**Haloferax volcanii glutamate synthase (ferredoxin) large subunit (gltB) [HVO_0869]**

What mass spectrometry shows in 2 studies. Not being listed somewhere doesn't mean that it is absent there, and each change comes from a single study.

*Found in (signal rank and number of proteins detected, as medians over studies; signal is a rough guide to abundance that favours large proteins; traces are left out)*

cultured cells: rank 870 of 2200 (1 study)

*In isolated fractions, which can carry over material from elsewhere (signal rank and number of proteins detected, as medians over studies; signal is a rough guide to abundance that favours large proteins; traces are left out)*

cultured cells, soluble fraction: rank 240 of 2200 (1 study)
cultured cells, membranes: rank 360 of 2200 (1 study)